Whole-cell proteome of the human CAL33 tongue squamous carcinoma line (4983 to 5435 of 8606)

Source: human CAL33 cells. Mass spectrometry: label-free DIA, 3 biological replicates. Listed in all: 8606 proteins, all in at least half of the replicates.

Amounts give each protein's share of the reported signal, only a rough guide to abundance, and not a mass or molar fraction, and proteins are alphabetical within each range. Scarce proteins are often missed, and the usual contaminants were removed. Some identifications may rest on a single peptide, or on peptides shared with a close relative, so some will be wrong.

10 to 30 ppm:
AAMDC
ABCB8
ABHD14B
ABL2
ABR
ACP2
ACSF2
ACSL1
ADAMTS13
ADIRF
AFAP1
AIRIM
ALDH1A2
ALDH5A1
AMDHD2
ANAPC10
ANKRD13A
ANKRD50
AP3M2
AP3S2
APTX
ARHGAP27
ARID2
ARMC9
ASMTL
ATF1
ATP11B
ATPAF2
ATXN3
AZI2
BCAP29
BCL11A
BET1L
BIN3
BLTP3B
BORCS5
BPGM
BRD3
BRD7
C11orf54
C1GALT1
C1orf198
C1orf52
C5orf24
C6orf47
C7orf25
CACUL1
CAMSAP1
CAP2
CARD19
CARNMT1
CASP1
CASTOR2
CBLB
CBS
CCDC93
CCNY
CDA
CDC37L1
CDCA2
CDCA3
CDK8
CDKN2AIP
CENPB
CEP135
CEP41
CGGBP1
CHEK1
CHST14
CKAP2L
CLCN7
CMTM3
CNK3/IPCEF1/CNKSR3
CNOT11
CNOT4
CNOT6L
COA4
COMMD7
COX6A1
CSNK1G1
CTDP1
CTNNAL1
CTU2
CYBA
CYBRD1
CYP4F11
DCAF15
DCAF16
DCBLD1
DCTD
DDX19B
DECR2
DEF6
DEGS1
DEPDC7
DGKZ
DGUOK
DHRS7B
DHX33
DHX35
DIABLO
DLG5
DMAC2
DOCK10
DOK3
DPH6
DSN1
DTX3L
DUS2
EDARADD
EDEM1
EDEM3
EFEMP1
EIF2AK4
EML1
EP400
EPHA2
EPS8L2
ERF
ERG28
ERLEC1
ERVK3-1
ESRP2
ESRRA
ESS2
EVA1C
EZH2
F13A1
FAM114A2
FAM169A
FAM174A
FAM98C
FARS2
FBRS
FBXO21
FERMT2
FNBP1
FOXJ3
FOXP3
FPGT
GBP7
GCSH
GFER
GGA3
GGPS1
GINS1
GJA1
GOLIM4
GORASP1
GPSM1
GPT2
GRHL2
GSE1
GSKIP
GSPT2
GTF2H3
GTSE1
GUK1
HAPLN1
HAUS5
HEATR5B
HERC5
HIP1
HIRIP3
HNRNPA1L2
HOMER1
HOMER2
HOOK1
HOOK2
HS1BP3
HS2ST1
HSPA12A
HSPG2
HUS1
ID1
IFNGR1
IFT172
IFT22
IGLL1
IRAK1
ISCA2
ISOC2
ITPKC
JUN
KANK1
KATNA1
KCTD15
KCTD9
KDM5B
KIF20B
KIF3A
KIFAP3
KLK10
KMT2A
KNSTRN
LAD1
LAGE3
LAMTOR2
LDAH
LONP2
LRP8
MAD2L1BP
MAF1
MANEA
MAP2
MAP2K7
MAP3K7
MAP4K5
MAPK13
MAPK8
MARS2
MB
MBD4
MBOAT2
MDP1
MED13
MED16
MED22
MED24
MED27
METTL14
METTL2B
METTL8
MEX3D
MFGE8
MFSD10
MGA
MIA2
MIER1
MKLN1
MLH1
MLYCD
MMP28
MPC2
MRPL33
MRPS18C
MRPS33
MT-CYB
MT-ND4
MT1F
MTA3
MTHFS
MTMR1
MVB12A
MXRA7
MYOM1
NCOA6
NCOR2
NECTIN4
NEDD1
NEFL
NEU1
NFIA
NFXL1
NHEJ1
NME7
NOPCHAP1
NOTCH2
NSL1
NSMAF
NSMCE4A
NSUN4
NSUN6
NUB1
NUSAP1
OBSL1
OGFOD3
OPLAH
ORMDL1
ORMDL2
OTUD1
PANK4
PAQR7
PARS2
PARVG
PBX2
PCCA
PDIA5
PDZD11
PEX11B
PEX13
PEX19
PEX3
PEX5
PHF10
PHF23
PHKG2
PHLDB1
PI4KB
PIP4K2B
PITPNM1
PLAUR
PLEK2
PLPP1
PM20D2
PNISR
PNMA1
POLB
POLR2K
POLR3B
POLR3C
POM121
POP4
PORCN
POU2F1
PPFIA3
PPIP5K2
PPP1R11
PPP1R13B
PPTC7
PRCP
PREPL
PRR14
PSCA
PSEN1
PSRC1
PTDSS1
PTGR3
PTP4A2
PYGO2
RAB23
RAB25
RAB27B
RAB28
RAB34
RABGAP1L
RAD1
RASA4
RBBP8NL
RBM41
REL
RGPD1/RGPD2
RIMOC1
RMND5A
RNASEH1
RNASEH2B
RND3
RNF213
RNF31
RNF7
ROBO1
RPIA
RPL26L1
RPS6KB1
SATB1
SCFD2
SDE2
SELENOI
SELENOK
SELENOO
SEPTIN10
SETD2
SH2D5
SH3D19
SHB
SKP2
SLC25A32
SLC27A3
SLC30A6
SLC35F6
SLC39A1
SLC39A3
SLC6A15
SLC6A9
SLCO3A1
SMAD5
SMARCA2
SMG9
SMYD2
SNX15
SOX5
SP3
SPAG5
SPATS2
SPICE1
SPTBN2
SRBD1
SS18
STAP2
STRIP1
STX16
SUMF1
TAF7
TAOK3
TASOR2
TBC1D13
TBC1D24
TBP
TCF20
TEAD3
TEPSIN
TFAP4
TGS1
THAP11
THUMPD3
TIMM21
TIMM22
TIMM29
TJAP1
TM4SF1
TMED8
TMEM106B
TMEM115
TMEM160
TMEM223
TMEM9
TOMM5
TONSL
TOP3A
TP53
TP53I11
TPRG1L
TRAPPC2/TRAPPC2B
TRERF1
TRIM44
TRMT5
TSEN54
TTK
TYW5
U2AF1L4
UBAC2
UBASH3B
UBE2E1
UBE2F
UBN1
UFSP2
UMAD1
USF1
USP16
USP19
USP25
USP3
UTP23
VANGL1
VKORC1
VPS13A
VPS33B
VPS72
WARS2
WRAP53
XDH
XPO6
YIPF3
ZDHHC6
ZFP91
ZHX2
ZMYM4
ZMYND11
ZNF460
ZNF609
ZNF687
ZNF787
ZNHIT6